# Tb927.8.5580 (N-terminal region of Chorein, a TM vesicle-mediated sorter/Integral peroxisomal membrane peroxin, putative), Trypanosoma brucei [Tb927.8.5580:mRNA-p1]

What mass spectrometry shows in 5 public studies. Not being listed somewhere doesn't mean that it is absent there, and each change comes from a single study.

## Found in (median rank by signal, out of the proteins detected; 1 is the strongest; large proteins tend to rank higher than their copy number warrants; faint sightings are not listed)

cultured cells | no. 1200 of 3600 (3 studies, 210 to 2300)
bloodstream form | no. 1500 of 3900 (1 study)

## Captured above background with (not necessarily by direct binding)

streptavidin pull-downs of biotinylated proteins from Trypanosoma brucei bloodstream-form cells; PABP1-TurboID pull-down vs untagged wild-type control: quantified only in PABP1 bait (n=3)